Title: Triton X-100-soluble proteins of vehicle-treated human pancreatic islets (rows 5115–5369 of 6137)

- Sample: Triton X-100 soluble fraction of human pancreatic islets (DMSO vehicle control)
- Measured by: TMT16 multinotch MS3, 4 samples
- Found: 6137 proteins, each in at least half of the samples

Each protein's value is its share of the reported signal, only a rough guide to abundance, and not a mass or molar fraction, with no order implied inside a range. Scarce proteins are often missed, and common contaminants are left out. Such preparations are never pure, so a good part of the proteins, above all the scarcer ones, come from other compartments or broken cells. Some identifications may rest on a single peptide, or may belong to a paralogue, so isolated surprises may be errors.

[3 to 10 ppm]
ACBD6 (Acyl-CoA-binding domain-containing protein 6): usual location: cytoplasm and nucleus; ACOT11 (Acyl-coenzyme A thioesterase 11): usual location: mitochondrion and cytoplasm; ACSF2 (Medium-chain acyl-CoA ligase ACSF2, mitochondrial): usual location: mitochondrion; ACSL6 (Long-chain-fatty-acid--CoA ligase 6): usual location: mitochondrion and peroxisome; ACY1 (Aminoacylase-1): usual location: cytoplasm; ADPRH (ADP-ribosylhydrolase ARH1); AKAP1 (A-kinase anchor protein 1, mitochondrial): usual location: mitochondrion; AKT2 (RAC-beta serine/threonine-protein kinase): usual location: cytoplasm and nucleus; ALG3 (Dol-P-Man:Man(5)GlcNAc(2)-PP-Dol alpha-1,3-mannosyltransferase): usual location: endoplasmic reticulum; ANK2 (Ankyrin-2): usual location: cytoplasm and cytoskeleton; ANKH (Mineralization regulator ANKH): usual location: cell membrane; ANO6 (Anoctamin-6): usual location: cell membrane; AP1S3 (AP-1 complex subunit sigma-3): usual location: Golgi and cytoplasmic vesicle membrane; APC (Adenomatous polyposis coli protein): usual location: cell junction and adherens junction.
APOC1 (Apolipoprotein C-I): usual location: secreted; ARHGEF18 (Rho guanine nucleotide exchange factor 18): usual location: cytoplasm and cytoskeleton; ATP9B (Probable phospholipid-transporting ATPase IIB): usual location: Golgi; BCAS3 (BCAS3 microtubule associated cell migration factor): usual location: nucleus and cytoplasm; BCL2L2 (Bcl-2-like protein 2): usual location: mitochondrion; BCL7B (B-cell CLL/lymphoma 7 protein family member B); BLOC1S4 (Biogenesis of lysosome-related organelles complex 1 subunit 4): usual location: cytoplasm; BLTP3B (Bridge-like lipid transfer protein family member 3B): usual location: cytoplasm and cytosol; BOD1 (Biorientation of chromosomes in cell division protein 1): usual location: cytoplasm and cytoskeleton; BOD1L1 (Biorientation of chromosomes in cell division protein 1-like 1): usual location: chromosome; BTAF1 (TATA-binding protein-associated factor 172): usual location: nucleus; BTD (Biotinidase): usual location: secreted and extracellular space; C11orf52 (Uncharacterized protein C11orf52); C14orf119 (Uncharacterized protein C14orf119): usual location: mitochondrion.
CAMK1 (Calcium/calmodulin-dependent protein kinase type 1): usual location: cytoplasm and nucleus; CAP2 (Adenylyl cyclase-associated protein 2): usual location: cell membrane; CAVIN2 (Caveolae-associated protein 2): usual location: cytoplasm and cytosol; CCDC126 (Coiled-coil domain-containing protein 126): usual location: secreted; CCDC9 (Coiled-coil domain-containing protein 9); CCNH (Cyclin-H): usual location: nucleus; CCNT2 (Cyclin-T2): usual location: cytoplasm and perinuclear region; CDC42EP1 (Cdc42 effector protein 1): usual location: endomembrane system and cytoplasm; CDK4 (Cyclin-dependent kinase 4): usual location: cytoplasm and nucleus; CFAP298 (Cilia- and flagella-associated protein 298): usual location: cytoplasm and cytoskeleton; CFAP36 (Cilia- and flagella-associated protein 36): usual location: nucleus and cytoplasm; CHCHD10 (Coiled-coil-helix-coiled-coil-helix domain-containing protein 10, mitochondrial): usual location: mitochondrion; CIAO2B (Cytosolic iron-sulfur assembly component 2B): usual location: nucleus and cytoplasm; COA5 (Cytochrome c oxidase assembly factor 5).
COL15A1 (Collagen alpha-1(XV) chain): usual location: secreted and extracellular space; COMP (Cartilage oligomeric matrix protein): usual location: secreted and extracellular space; CSNK1G3 (Casein kinase I isoform gamma-3): usual location: cytoplasm; CSTF2T (Cleavage stimulation factor subunit 2 tau variant): usual location: nucleus; CYTH2 (Cytohesin-2): usual location: cell membrane and cytoplasm; DACH1 (Dachshund homolog 1): usual location: nucleus; DCP1B (mRNA-decapping enzyme 1B): usual location: cytoplasm and nucleus; DDX41 (Probable ATP-dependent RNA helicase DDX41): usual location: nucleus and cytoplasm; DDX59 (Probable ATP-dependent RNA helicase DDX59): usual location: cytoplasm and nucleus; DMTN (Dematin): usual location: cytoplasm and cytosol; DUOXA1 (Dual oxidase maturation factor 1): usual location: membrane; DUS2 (tRNA-dihydrouridine(20) synthase [NAD(P)+]-like): usual location: cytoplasm and endoplasmic reticulum; EHBP1L1 (EH domain-binding protein 1-like protein 1): usual location: endosome; EIF1AD (Probable RNA-binding protein EIF1AD): usual location: nucleus.
F2 (Prothrombin): usual location: secreted and extracellular space; FAM234A (Protein FAM234A): usual location: membrane; FBXL20 (F-box/LRR-repeat protein 20): usual location: cytoplasm; FBXO38 (F-box only protein 38): usual location: cytoplasm and cytosol; FBXO6 (F-box only protein 6): usual location: cytoplasm; FHIP1B (FHF complex subunit HOOK-interacting protein 1B); GCHFR (GTP cyclohydrolase 1 feedback regulatory protein): usual location: nucleus and cytoplasm; GCNT1 (Beta-1,3-galactosyl-O-glycosyl-glycoprotein beta-1,6-N-acetylglucosaminyltransferase): usual location: Golgi; GEMIN8 (Gem-associated protein 8): usual location: nucleus and gem; GLCE (D-glucuronyl C5-epimerase): usual location: Golgi; GPX8 (Probable glutathione peroxidase 8): usual location: membrane; GRAMD2B (GRAM domain-containing protein 2B); GSKIP (GSK3B-interacting protein): usual location: cytoplasm and nucleus; HAAO (3-hydroxyanthranilate 3,4-dioxygenase): usual location: cytoplasm and cytosol.
HAPLN4 (Hyaluronan and proteoglycan link protein 4): usual location: secreted and extracellular space; HDAC8 (Histone deacetylase 8): usual location: nucleus and chromosome; HIKESHI (Protein Hikeshi): usual location: cytoplasm and cytosol; HSD3B7 (3 beta-hydroxysteroid dehydrogenase type 7): usual location: endoplasmic reticulum; HYCC2 (Hyccin 2): usual location: cytoplasm and cytosol; IFT140 (Intraflagellar transport protein 140 homolog): usual location: cytoplasm and cytoskeleton; IL1RN (Interleukin-1 receptor antagonist protein): usual location: secreted and cytoplasm; INPP4B (Inositol polyphosphate 4-phosphatase type II); INPP5A (Inositol polyphosphate-5-phosphatase A): usual location: cell membrane and cell projection; INSM1 (Insulinoma-associated protein 1): usual location: nucleus; INTS7 (Integrator complex subunit 7): usual location: nucleus and chromosome; IRS2 (Insulin receptor substrate 2): usual location: cytoplasm and cytosol; ISY1 (Pre-mRNA-splicing factor ISY1 homolog): usual location: nucleus; KBTBD11 (Kelch repeat and BTB domain-containing protein 11).
KBTBD4 (Kelch repeat and BTB domain-containing protein 4); KBTBD6 (Kelch repeat and BTB domain-containing protein 6): usual location: cytoplasm and nucleus; KCNJ6 (G protein-activated inward rectifier potassium channel 2): usual location: membrane; KHK (Ketohexokinase); KIAA0513 (Uncharacterized protein KIAA0513): usual location: cytoplasm; KRTCAP3 (Keratinocyte-associated protein 3): usual location: membrane; LDHD (Probable D-lactate dehydrogenase, mitochondrial): usual location: mitochondrion; LGALS2 (Galectin-2); LLGL1 (Lethal(2) giant larvae protein homolog 1): usual location: early endosome membrane and Golgi; LMTK2 (Serine/threonine-protein kinase LMTK2): usual location: membrane; LSM5 (U6 snRNA-associated Sm-like protein LSm5): usual location: nucleus; LUM (Lumican): usual location: secreted and extracellular space; LYAR (Cell growth-regulating nucleolar protein): usual location: nucleus and nucleolus; LYSMD3 (LysM and putative peptidoglycan-binding domain-containing protein 3): usual location: cell membrane and Golgi.
MAGI1 (Membrane-associated guanylate kinase, WW and PDZ domain-containing protein 1): usual location: cell junction and tight junction; MAP3K15 (Mitogen-activated protein kinase kinase kinase 15); MAP4K3 (Mitogen-activated protein kinase kinase kinase kinase 3); MARCHF5 (E3 ubiquitin-protein ligase MARCHF5): usual location: mitochondrion and endoplasmic reticulum; MBD3 (Methyl-CpG-binding domain protein 3): usual location: nucleus and chromosome; MCM4 (DNA replication licensing factor MCM4): usual location: nucleus and chromosome; MED1 (Mediator of RNA polymerase II transcription subunit 1): usual location: nucleus; MED17 (Mediator of RNA polymerase II transcription subunit 17): usual location: nucleus; MED20 (Mediator of RNA polymerase II transcription subunit 20): usual location: nucleus; MED4 (Mediator of RNA polymerase II transcription subunit 4): usual location: nucleus; MEF2D (Myocyte-specific enhancer factor 2D): usual location: nucleus; METTL1 (tRNA (guanine-N(7)-)-methyltransferase): usual location: nucleus; METTL13 (eEF1A lysine and N-terminal methyltransferase): usual location: cytoplasm and nucleus; METTL16 (RNA N(6)-adenosine-methyltransferase METTL16): usual location: nucleus and cytoplasm.
MLF2 (Myeloid leukemia factor 2): usual location: cytoplasm and nucleus; MLST8 (Target of rapamycin complex subunit LST8): usual location: lysosome and cytoplasm; MON1B (Vacuolar fusion protein MON1 homolog B); MORF4L2 (Mortality factor 4-like protein 2): usual location: nucleus; MOSPD2 (Motile sperm domain-containing protein 2): usual location: endoplasmic reticulum; MPG (DNA-3-methyladenine glycosylase): usual location: cytoplasm and mitochondrion; MSRB2 (Methionine-R-sulfoxide reductase B2, mitochondrial): usual location: mitochondrion; MT-ND3 (NADH-ubiquinone oxidoreductase chain 3): usual location: mitochondrion; MT1X (Metallothionein-1X); MTCL2 (Microtubule cross-linking factor 2): usual location: cytoplasm and cytoskeleton; MYD88 (Myeloid differentiation primary response protein MyD88): usual location: cytoplasm and nucleus; NAA38 (N-alpha-acetyltransferase 38, NatC auxiliary subunit): usual location: cytoplasm and nucleus; NAT1 (Arylamine N-acetyltransferase 1): usual location: cytoplasm; NBDY (Negative regulator of P-body association): usual location: cytoplasm and p-body.
NBEAL1 (Neurobeachin-like protein 1); NCOA5 (Nuclear receptor coactivator 5): usual location: nucleus; NEDD1 (Protein NEDD1): usual location: cytoplasm and cytoskeleton; NFKBIB (NF-kappa-B inhibitor beta): usual location: cytoplasm and nucleus; NHEJ1 (Non-homologous end-joining factor 1): usual location: nucleus and chromosome; NHSL3 (NHS-like protein 3); NSMCE3 (Non-structural maintenance of chromosomes element 3 homolog): usual location: cytoplasm and nucleus; OSCP1 (Protein OSCP1): usual location: basal cell membrane; OVCA2 (Esterase OVCA2); P4HTM (Transmembrane prolyl 4-hydroxylase): usual location: endoplasmic reticulum; PCDHGB4 (Protocadherin gamma-B4): usual location: cell membrane; PCIF1 (mRNA (2'-O-methyladenosine-N(6)-)-methyltransferase): usual location: nucleus; PCMTD1 (Protein-L-isoaspartate O-methyltransferase domain-containing protein 1): usual location: cytoplasm and membrane; PDF (Peptide deformylase, mitochondrial): usual location: mitochondrion.
PELP1 (Proline-, glutamic acid- and leucine-rich protein 1): usual location: nucleus and nucleolus; PHAF1 (Phagosome assembly factor 1): usual location: cytoplasm and preautophagosomal structure; PHF23 (PHD finger protein 23): usual location: nucleus and cytoplasm; PIGO (GPI ethanolamine phosphate transferase 3, catalytic subunit): usual location: endoplasmic reticulum; PISD (Phosphatidylserine decarboxylase proenzyme, mitochondrial): usual location: mitochondrion and cytoplasm; PJA2 (E3 ubiquitin-protein ligase Praja-2): usual location: cytoplasm and cell membrane; PKIA (cAMP-dependent protein kinase inhibitor alpha); PLA2G12A (Group XIIA secretory phospholipase A2): usual location: secreted and cytoplasm; PLA2G1B (Phospholipase A2): usual location: secreted; PLEKHO2 (Pleckstrin homology domain-containing family O member 2); PNPLA7 (Patatin-like phospholipase domain-containing protein 7): usual location: endoplasmic reticulum and lipid droplet; POGZ (Pogo transposable element with ZNF domain): usual location: nucleus and chromosome; POLD2 (DNA polymerase delta subunit 2): usual location: nucleus; POLE3 (DNA polymerase epsilon subunit 3): usual location: nucleus.
POLR1D (DNA-directed RNA polymerases I and III subunit RPAC2): usual location: nucleus and nucleolus; POLR3B (DNA-directed RNA polymerase III subunit RPC2): usual location: nucleus and cytoplasm; POMT1 (Protein O-mannosyl-transferase 1): usual location: endoplasmic reticulum; POTEKP (Putative beta-actin-like protein 3): usual location: cytoplasm and cytoskeleton; PPFIA3 (Liprin-alpha-3): usual location: cytoplasm and cytoplasmic vesicle; PPP1R14C (Protein phosphatase 1 regulatory subunit 14C): usual location: cytoplasm and membrane; PPP2R5C (Serine/threonine-protein phosphatase 2A 56 kDa regulatory subunit gamma isoform): usual location: nucleus and chromosome; PRKCZ (Protein kinase C zeta type): usual location: cytoplasm and endosome; PRKG1 (cGMP-dependent protein kinase 1): usual location: cytoplasm; PRR36 (Proline-rich protein 36); PSEN2 (Presenilin-2): usual location: endoplasmic reticulum and Golgi; PTGS1 (Prostaglandin G/H synthase 1): usual location: microsome membrane and endoplasmic reticulum; PTPRA (Receptor-type tyrosine-protein phosphatase alpha): usual location: cell membrane and cell junction; PTPRC (Receptor-type tyrosine-protein phosphatase C): usual location: cell membrane and membrane raft.
PUS1 (Pseudouridylate synthase 1 homolog): usual location: mitochondrion and nucleus; PUS7 (Pseudouridylate synthase 7 homolog): usual location: nucleus; RAB30 (Ras-related protein Rab-30): usual location: membrane and Golgi; RABGAP1L (Rab GTPase-activating protein 1-like, isoform 10); RAMAC (RNA guanine-N7 methyltransferase activating subunit): usual location: nucleus; RAVER2 (Ribonucleoprotein PTB-binding 2): usual location: nucleus and cytoplasm; RBFOX2 (RNA binding protein fox-1 homolog 2): usual location: nucleus and cytoplasm; RBM15 (RNA-binding protein 15): usual location: nucleus and nucleoplasm; RBMS1 (RNA-binding motif, single-stranded-interacting protein 1): usual location: nucleus; RCOR1 (REST corepressor 1): usual location: nucleus; RETREG2 (Reticulophagy regulator 2): usual location: endoplasmic reticulum; RFC2 (Replication factor C subunit 2): usual location: nucleus; RGS7 (Regulator of G-protein signaling 7): usual location: cytoplasm and cytosol; RHBDD1 (Rhomboid-related protein 4): usual location: endoplasmic reticulum and mitochondrion.
RIPK2 (Receptor-interacting serine/threonine-protein kinase 2): usual location: cytoplasm and cell membrane; RIPOR1 (Rho family-interacting cell polarization regulator 1): usual location: cytoplasm and Golgi; RMND5A (E3 ubiquitin-protein transferase RMND5A): usual location: nucleus and nucleoplasm; RNF123 (E3 ubiquitin-protein ligase RNF123): usual location: cytoplasm; RNF170 (E3 ubiquitin-protein ligase RNF170): usual location: endoplasmic reticulum; RPS6KB2 (Ribosomal protein S6 kinase beta-2): usual location: cytoplasm and nucleus; RRP12 (RRP12-like protein): usual location: nucleus and nucleolus; SAP30L (Histone deacetylase complex subunit SAP30L): usual location: nucleus and nucleolus; SFXN4 (Sideroflexin-4): usual location: mitochondrion; SGK3 (Serine/threonine-protein kinase Sgk3): usual location: cytoplasmic vesicle and early endosome; SGTB (Small glutamine-rich tetratricopeptide repeat-containing protein beta); SH2D4A (SH2 domain-containing protein 4A): usual location: cytoplasm; SIRT1 (NAD-dependent protein deacetylase sirtuin-1): usual location: nucleus and pml body; SLC16A3 (Monocarboxylate transporter 4): usual location: cell membrane and basolateral cell membrane.
SLC1A4 (Neutral amino acid transporter A): usual location: membrane and melanosome; SLC20A2 (Sodium-dependent phosphate transporter 2): usual location: cell membrane and apical cell membrane; SLC25A40 (Mitochondrial glutathione transporter SLC25A40): usual location: mitochondrion; SLC35D3 (Solute carrier family 35 member D3): usual location: cytoplasmic vesicle and secretory vesicle; SLC6A17 (Sodium-dependent neutral amino acid transporter SLC6A17): usual location: cytoplasmic vesicle and secretory vesicle; SLC7A6OS (Probable RNA polymerase II nuclear localization protein SLC7A6OS): usual location: cytoplasm and nucleus; SMARCC1 (SWI/SNF complex subunit SMARCC1): usual location: nucleus and cytoplasm; SMG1 (Serine/threonine-protein kinase SMG1): usual location: nucleus and cytoplasm; SMPD3 (Sphingomyelin phosphodiesterase 3): usual location: Golgi and cell membrane; SMPD4 (Sphingomyelin phosphodiesterase 4): usual location: endoplasmic reticulum and Golgi; SOAT1 (Sterol O-acyltransferase 1): usual location: endoplasmic reticulum; SP1 (Transcription factor Sp1): usual location: nucleus and cytoplasm; SP100 (Nuclear autoantigen Sp-100): usual location: nucleus and pml body; SPAG1 (Sperm-associated antigen 1): usual location: cytoplasm and dynein axonemal particle.
SSC5D (Soluble scavenger receptor cysteine-rich domain-containing protein SSC5D): usual location: secreted and cytoplasm; SSTR5 (Somatostatin receptor type 5): usual location: cell membrane; ST7 (Suppressor of tumorigenicity 7 protein): usual location: membrane; STX2 (Syntaxin-2): usual location: membrane; SUCO (SUN domain-containing ossification factor): usual location: rough endoplasmic reticulum membrane; SUPT4H1 (Transcription elongation factor SPT4): usual location: nucleus; SYNGR3 (Synaptogyrin-3): usual location: cytoplasmic vesicle and secretory vesicle; SZRD1 (SUZ RNA-binding domain-containing); SZT2 (KICSTOR complex protein SZT2): usual location: lysosome and peroxisome; TANC2 (Protein TANC2): usual location: cell projection and dendritic spine; TC2N (Tandem C2 domains nuclear protein): usual location: nucleus; TDRP (Testis development-related protein): usual location: nucleus and cytoplasm; TECPR2 (Tectonin beta-propeller repeat-containing protein 2); THADA (tRNA (32-2'-O)-methyltransferase regulator THADA).
TMEM120A (Transmembrane protein 120A): usual location: cell membrane and nucleus; TMEM160 (Transmembrane protein 160): usual location: mitochondrion; TMEM175 (Endosomal/lysosomal proton channel TMEM175): usual location: endosome membrane and lysosome; TMEM176B (Transmembrane protein 176B): usual location: nucleus; TMEM236 (Transmembrane protein 236): usual location: membrane; TMEM38B (Trimeric intracellular cation channel type B): usual location: endoplasmic reticulum; TMEM50B (Transmembrane protein 50B): usual location: endoplasmic reticulum and Golgi; TMEM62 (Transmembrane protein 62): usual location: membrane; TMEM63B (Mechanosensitive cation channel TMEM63B): usual location: cell membrane and endoplasmic reticulum; TREX1 (Three-prime repair exonuclease 1): usual location: nucleus and cytoplasm; TRIAP1 (TP53-regulated inhibitor of apoptosis 1): usual location: mitochondrion; TTC27 (Tetratricopeptide repeat protein 27); TUT4 (Terminal uridylyltransferase 4): usual location: nucleus and cytoplasm; TXNL4B (Thioredoxin-like protein 4B): usual location: nucleus.
UACA (Uveal autoantigen with coiled-coil domains and ankyrin repeats): usual location: nucleus and cytoplasm; UBAP2 (Ubiquitin-associated protein 2): usual location: nucleus and chromosome; UBE2F (NEDD8-conjugating enzyme UBE2F); UBE4B (Ubiquitin conjugation factor E4 B): usual location: cytoplasm and nucleus; ULK2 (Serine/threonine-protein kinase ULK2): usual location: cytoplasmic vesicle membrane; UPF3A (Regulator of nonsense transcripts 3A): usual location: nucleus and cytoplasm; VMA21 (Vacuolar ATPase assembly integral membrane protein VMA21): usual location: endoplasmic reticulum and cytoplasmic vesicle; WDR33 (pre-mRNA 3' end processing protein WDR33): usual location: nucleus; YES1 (Tyrosine-protein kinase Yes): usual location: cell membrane and cytoplasm; YIPF1 (Protein YIPF1): usual location: Golgi and late endosome membrane; YTHDF1 (YTH domain-containing family protein 1): usual location: cytoplasm and p-body; ZC3H14 (Zinc finger CCCH domain-containing protein 14): usual location: nucleus and cytoplasm; ZDHHC6 (Palmitoyltransferase ZDHHC6): usual location: endoplasmic reticulum; ZFAND2B (AN1-type zinc finger protein 2B): usual location: endoplasmic reticulum.
ZFAND5 (AN1-type zinc finger protein 5): usual location: cytoplasm; ZNF185 (Zinc finger protein 185): usual location: cytoplasm and cytoskeleton; ZNF428 (Zinc finger protein 428).